**Leishmania donovani LDBPK_340550 (Ch34 protein)**

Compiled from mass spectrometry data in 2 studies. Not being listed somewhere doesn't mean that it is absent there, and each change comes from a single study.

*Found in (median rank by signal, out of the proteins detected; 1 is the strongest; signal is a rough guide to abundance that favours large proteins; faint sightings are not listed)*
axenic amastigotes [no. 870 of 2500 (1 study)]
cultured cells [no. 2600 of 5900 (1 study)]

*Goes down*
48 h spermidine starvation vs spermidine-supplemented 0 h — Leishmania donovani spermidine synthase deletion (del-spdsyn) promastigotes — 1.4× (n=3)